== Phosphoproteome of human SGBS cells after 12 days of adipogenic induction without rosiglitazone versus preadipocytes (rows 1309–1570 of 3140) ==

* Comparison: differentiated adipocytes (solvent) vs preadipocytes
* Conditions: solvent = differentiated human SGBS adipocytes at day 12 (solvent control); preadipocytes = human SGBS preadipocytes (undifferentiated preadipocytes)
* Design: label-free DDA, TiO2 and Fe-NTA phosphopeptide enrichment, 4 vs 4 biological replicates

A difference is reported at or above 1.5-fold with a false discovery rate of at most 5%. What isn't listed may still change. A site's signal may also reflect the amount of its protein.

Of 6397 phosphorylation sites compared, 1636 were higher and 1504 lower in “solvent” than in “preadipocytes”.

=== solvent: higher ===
ATP8B2 S1193 and/or S1197 [P98198]: 4.5-fold; EPB41L2 S58 [O43491]: 4.5-fold; CMTM4 S194 and/or S199 [Q8IZR5]: 4.5-fold; SLC9A1 S796 [P19634]: 4.5-fold; BRAT1 S742 [Q6PJG6]: 4.5-fold; BCAS3 S871 [Q9H6U6]: 4.5-fold; AHNAK T158 [Q09666]: 4.5-fold; PKP2 S251 [Q99959]: 4.5-fold.
ANKS1A S626 [Q92625]: 4.5-fold; DNAJC1 S479 and/or S480 [Q96KC8]: 4.5-fold; RPS6 S242 [P62753]: 4.5-fold; SPATS2L S159 [Q9NUQ6]: 4.4-fold; VPS13A S835 [Q96RL7]: 4.4-fold; MAP1B S1256 [P46821]: 4.4-fold; SEPTIN7 T228 [Q16181]: 4.4-fold; AKAP12 S286 [Q02952]: 4.4-fold.
ARB2A Y108 and/or Y110 [Q8WUF8]: 4.4-fold; BASP1 T162 [P80723]: 4.4-fold; HEATR6 S336 [Q6AI08]: 4.4-fold; ATN1 S34 [P54259]: 4.4-fold; ATL1 S10 [Q8WXF7]: 4.4-fold; DAB2IP S978 [Q5VWQ8]: 4.4-fold; EPB41L1 T686 [Q9H4G0]: 4.4-fold; MTMR3 T611 [Q13615]: 4.4-fold.
UTP14A S341 and/or S343 [Q9BVJ6]: 4.4-fold; MAP1B S1657 [P46821]: 4.4-fold; SLC17A5 S16 [Q9NRA2]: 4.4-fold; MAP1B S1260 [P46821]: 4.4-fold; MKNK2 S452 [Q9HBH9]: 4.4-fold; LDB1 T306 [Q86U70]: 4.4-fold; AGFG1 S179 [P52594]: 4.4-fold; WDR59 S822 [Q6PJI9]: 4.3-fold.
TVP23C S6 [Q96ET8]: 4.3-fold; FARP1 S427 [Q9Y4F1]: 4.3-fold; MAP1B S1262 [P46821]: 4.3-fold; AHNAK S5745 [Q09666]: 4.3-fold; GNG12 S49 [Q9UBI6]: 4.3-fold; MAP1B S832 [P46821]: 4.3-fold; RAB11FIP2 S277 [Q7L804]: 4.3-fold; BNIP3L S118 [O60238]: 4.3-fold.
MAP1B S1644 [P46821]: 4.2-fold; NEXN S243 [Q0ZGT2]: 4.2-fold; POSTN S546 [Q15063]: 4.2-fold; MAP1B S1792 [P46821]: 4.2-fold; AHNAK S5746 [Q09666]: 4.2-fold; TMPO S180 [P42167]: 4.2-fold; ULK1 T660 [O75385]: 4.2-fold; MAP1B S831 [P46821]: 4.2-fold.
PEAK1 S1217 [Q9H792]: 4.2-fold; BASP1 S164 [P80723]: 4.2-fold; RETREG3 S320 [Q86VR2]: 4.2-fold; MATR3 S606 [P43243]: 4.2-fold; MVB12A S170 [Q96EY5]: 4.2-fold; MAP1B S2074 [P46821]: 4.2-fold; RILP S314 and/or S315 [Q96NA2]: 4.2-fold; HDAC5 S661 [Q9UQL6]: 4.2-fold.
AHNAK2 S294 [Q8IVF2]: 4.2-fold; METAP2 S45 [P50579]: 4.2-fold; MAP1B S1625 [P46821]: 4.2-fold; CAV2 S36 [P51636]: 4.1-fold; IRS1 T1103 [P35568]: 4.1-fold; FAT4 S4876 [Q6V0I7]: 4.1-fold; PHLDB1 S526 [Q86UU1]: 4.1-fold; WDR20 S491 [Q8TBZ3]: 4.1-fold.
SLC16A1 S461 [P53985]: 4.1-fold; PHC3 S263 [Q8NDX5]: 4.1-fold; IRS2 S679 and/or S682 [Q9Y4H2]: 4.1-fold; STK32C S18 [Q86UX6]: 4.1-fold; ACACA S25 [Q13085]: 4.1-fold; RNPC3 S108 [Q96LT9]: 4.1-fold; MAP1B S1387 [P46821]: 4.1-fold; NAV1 S672 [Q8NEY1]: 4.1-fold.
IRS1 S1101 [P35568]: 4.1-fold; DENND4C S973 [Q5VZ89]: 4.1-fold; VPS35L S63 [Q7Z3J2]: 4.1-fold; ANKS1A S628 [Q92625]: 4.1-fold; RASA3 S809 [Q14644]: 4.1-fold; MAP1B S1666 [P46821]: 4.1-fold; LMOD1 S133 and/or S135 [P29536]: 4.1-fold; TMSB10 T21 [P63313]: 4-fold.
AKAP12 S1674 [Q02952]: 4-fold; ZDHHC5 S694 and/or T696 [Q9C0B5]: 4-fold; OSBP T377 [P22059]: 4-fold; PALLD S984 [Q8WX93]: 4-fold; RPS6 S244 [P62753]: 4-fold; EGFR S1026 [P00533]: 4-fold; CRTC1 S151 [Q6UUV9]: 4-fold; ARAF S250 [P10398]: 4-fold.
ATP2B1 S1139 and/or S1140 [P20020]: 4-fold; PI4KA S256 [P42356]: 4-fold; TBC1D17 S604 [Q9HA65]: 4-fold; PRRC2A T1126 [P48634]: 4-fold; BET1 S50 [O15155]: 4-fold; ANK2 S3823 [Q01484]: 4-fold; KLC4 S565 [Q9NSK0]: 4-fold; FMNL2 S171 [Q96PY5]: 4-fold.
AGFG1 T177 [P52594]: 4-fold; ITGA4 S1021 [P13612]: 3.9-fold; TBC1D4 S341 [O60343]: 3.9-fold; SRRM2 S1694 [Q9UQ35]: 3.9-fold; PPIB S189 [P23284]: 3.9-fold; EPB41L5 S517 [Q9HCM4]: 3.9-fold; SH3D19 S275 [Q5HYK7]: 3.9-fold; PEAK1 S1148 [Q9H792]: 3.9-fold.
DKC1 T497 [O60832]: 3.9-fold; IRS2 S1162 [Q9Y4H2]: 3.9-fold; PALLD S713 [Q8WX93]: 3.9-fold; CLCN7 S60 [P51798]: 3.9-fold; SLC20A2 S256 [Q08357]: 3.9-fold; IRS2 T520 [Q9Y4H2]: 3.9-fold; MAP1A T1177 [P78559]: 3.9-fold; TOR1AIP1 T220 [Q5JTV8]: 3.9-fold.
TJP2 S1159 [Q9UDY2]: 3.9-fold; TNS1 S1373 [Q9HBL0]: 3.9-fold; FNBP1 S299 and/or S301 and/or S303 [Q96RU3]: 3.9-fold; MAP1B S1819 [P46821]: 3.8-fold; SHROOM4 S664 and/or S665 [Q9ULL8]: 3.8-fold; VIM T436 [P08670]: 3.8-fold; AKAP13 S1929 and/or S1932 [Q12802]: 3.8-fold; MAP1B T1206 [P46821]: 3.8-fold.
MAP1B T1192 [P46821]: 3.8-fold; EVA1A S114 [Q9H8M9]: 3.8-fold; MAP1B S1247 [P46821]: 3.8-fold; ACTB S233 [P60709]: 3.8-fold; STIM1 S618 [Q13586]: 3.8-fold; PARD3B S744 [Q8TEW8]: 3.8-fold; ARHGEF40 T371 [Q8TER5]: 3.8-fold; WRAP53 S491 [Q9BUR4]: 3.8-fold.
SLC4A7 S233 [Q9Y6M7]: 3.8-fold; RALGAPB S359 [Q86X10]: 3.8-fold; ARHGAP29 S521 [Q52LW3]: 3.8-fold.

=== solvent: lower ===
MFAP1 S116 [P55081]: 6.2-fold; PRRC2B S558 [Q5JSZ5]: 6.2-fold; SRSF1 S238 [Q07955]: 6.2-fold; SRSF1 S231 and/or S234 [Q07955]: 6.2-fold; IWS1 S438 and/or S440 [Q96ST2]: 6.2-fold; EIF4G3 S232 [O43432]: 6.2-fold; LRRFIP1 S120 [Q32MZ4]: 6.2-fold; VCL S346 [P18206]: 6.2-fold; CHMP2B S199 [Q9UQN3]: 6.1-fold; S100A13 S32 [Q99584]: 6.1-fold; MAP1B S1016 [P46821]: 6.1-fold; GTF2F1 T446 [P35269]: 6.1-fold; SRRM1 S389 [Q8IYB3]: 6.1-fold; LSM14A T194 [Q8ND56]: 6.1-fold; FOXC2 S281 [Q99958]: 6.1-fold; LMNA S390 [P02545]: 6-fold; REPS1 S273 [Q96D71]: 6-fold; HDGFL2 S625 [Q7Z4V5]: 6-fold; IRF2BPL S657 [Q9H1B7]: 6-fold; MFAP1 S118 [P55081]: 5.9-fold; NAV1 S648 [Q8NEY1]: 5.9-fold; ZYX S142 [Q15942]: 5.9-fold; ERF S489 [P50548]: 5.9-fold; NDRG1 S336 [Q92597]: 5.9-fold; IRF2BP2 S71 [Q7Z5L9]: 5.8-fold; EIF4G1 S1231 [Q04637]: 5.8-fold; SH3PXD2A S547 [Q5TCZ1]: 5.8-fold; DTD1 S197 [Q8TEA8]: 5.8-fold; METTL22 S132 [Q9BUU2]: 5.8-fold.
SNX2 S185 [O60749]: 5.7-fold; FRMD6 S544 [Q96NE9]: 5.7-fold; LMNB1 T575 [P20700]: 5.7-fold; IWS1 S196 and/or S198 [Q96ST2]: 5.7-fold; SAFB S384 [Q15424]: 5.6-fold; PHF3 S1133 [Q92576]: 5.6-fold; NFATC4 S334 [Q14934]: 5.6-fold; GIGYF2 S201 [Q6Y7W6]: 5.6-fold; SAFB S375 [Q15424]: 5.6-fold; MAPK6 S189 [Q16659]: 5.6-fold; NHSL3 S669 and/or S673 [Q9P206]: 5.6-fold; RAB11FIP1 S435 [Q6WKZ4]: 5.6-fold; SYNPO2 S902 [Q9UMS6]: 5.6-fold; SH3PXD2A S820 [Q5TCZ1]: 5.6-fold; WNK1 S1978 [Q9H4A3]: 5.6-fold; HSP90AA1 S263 [P07900]: 5.5-fold; PAWR S259 [Q96IZ0]: 5.5-fold; ACIN1 S895 [Q9UKV3]: 5.5-fold; TNRC6B S1432 [Q9UPQ9]: 5.5-fold; ZRANB2 S153 [O95218]: 5.5-fold; CPSF1 S766 [Q10570]: 5.5-fold; IGFBP3 S145 and/or S148 [P17936]: 5.5-fold; LGALS1 S30 [P09382]: 5.5-fold; PDCD5 S119 [O14737]: 5.4-fold; RBBP6 S1179 [Q7Z6E9]: 5.4-fold; LIMA1 S132 [Q9UHB6]: 5.4-fold; FILIP1L S1049 [Q4L180]: 5.4-fold; ARHGAP1 S51 [Q07960]: 5.4-fold; PHLDB1 S443 [Q86UU1]: 5.4-fold.
YAP1 S128 and/or S149 [P46937]: 5.4-fold; LSM14A S192 [Q8ND56]: 5.4-fold; DCP1A S525 [Q9NPI6]: 5.4-fold; TPM1 S174 [P09493]: 5.3-fold; SRRM1 S605 and/or S607 [Q8IYB3]: 5.3-fold; VIM S214 [P08670]: 5.3-fold; SRRM2 S1102 [Q9UQ35]: 5.3-fold; PBXIP1 S45 [Q96AQ6]: 5.2-fold; SRRM2 S2132 [Q9UQ35]: 5.2-fold; HMGN1 S99 [P05114]: 5.2-fold; ZFYVE19 S354 [Q96K21]: 5.2-fold; SPECC1L T838 [Q69YQ0]: 5.2-fold; MARCKS S27 [P29966]: 5.2-fold; PLEC T4030 [Q15149]: 5.2-fold; POLR2A S1878 [P24928]: 5.2-fold; G3BP1 S149 [Q13283]: 5.2-fold; CTPS1 S575 [P17812]: 5.1-fold; HSP90AA1 S252 [P07900]: 5.1-fold; PCYT1A S315 [P49585]: 5.1-fold; SRSF11 S434 [Q05519]: 5.1-fold; HNRNPA3 S358 [P51991]: 5.1-fold; ABLIM3 S372 [O94929]: 5.1-fold; DSP S2209 [P15924]: 5.1-fold; TNIK S678 [Q9UKE5]: 5.1-fold; FIP1L1 S304 [Q6UN15]: 5.1-fold; TBC1D4 S588 [O60343]: 5.1-fold; JPT1 S87 [Q9UK76]: 5.1-fold; HDLBP T28 [Q00341]: 5-fold; GIGYF1 S157 [O75420]: 5-fold.
EEF2K S470 and/or S474 [O00418]: 5-fold; AFF4 S694 [Q9UHB7]: 5-fold; ATXN2 S856 [Q99700]: 5-fold; PHLDB1 S461 [Q86UU1]: 5-fold; ZC3H13 S207 [Q5T200]: 5-fold; FLNA S1084 [P21333]: 5-fold; YTHDC1 S417 [Q96MU7]: 5-fold; NUCB1 S369 [Q02818]: 5-fold; ZYX S143 [Q15942]: 4.9-fold; TLN1 S405 [Q9Y490]: 4.9-fold; BUD13 S325 [Q9BRD0]: 4.9-fold; PLEC S4626 [Q15149]: 4.9-fold; NES T338 [P48681]: 4.9-fold; SRRM1 S393 [Q8IYB3]: 4.9-fold; SETD1B S1130 [Q9UPS6]: 4.9-fold; LMNA S428 [P02545]: 4.8-fold; SRSF11 S483 [Q05519]: 4.8-fold; PARVA S14 [Q9NVD7]: 4.8-fold; FN1 S2475 [P02751]: 4.8-fold; RAF1 S43 [P04049]: 4.8-fold; LIMCH1 S225 [Q9UPQ0]: 4.8-fold; PHACTR4 S118 [Q8IZ21]: 4.8-fold; GIGYF2 S160 [Q6Y7W6]: 4.8-fold; IRF2BPL S69 [Q9H1B7]: 4.8-fold; RAI14 T297 [Q9P0K7]: 4.7-fold; DENND5A S193 [Q6IQ26]: 4.7-fold; KSR1 S569 [Q8IVT5]: 4.7-fold; SRRM2 S1318 [Q9UQ35]: 4.7-fold; COPE S99 [O14579]: 4.7-fold.
LMO7 S751 [Q8WWI1]: 4.7-fold; KLC4 S566 [Q9NSK0]: 4.7-fold; CDK13 T1246 [Q14004]: 4.7-fold; SIK3 S978 [Q9Y2K2]: 4.7-fold; CAST S366 [P20810]: 4.6-fold; DAXX S671 [Q9UER7]: 4.6-fold; SF3B2 S431 and/or S435 and/or S436 [Q13435]: 4.6-fold; RELCH S180 [Q9P260]: 4.6-fold; INF2 T1148 [Q27J81]: 4.6-fold; LRRFIP1 S126 [Q32MZ4]: 4.6-fold; DLC1 S986 [Q96QB1]: 4.6-fold; FILIP1L T986 [Q4L180]: 4.6-fold; FAM193A S642 [P78312]: 4.6-fold; DBNL S269 [Q9UJU6]: 4.6-fold; PNPO S241 [Q9NVS9]: 4.6-fold.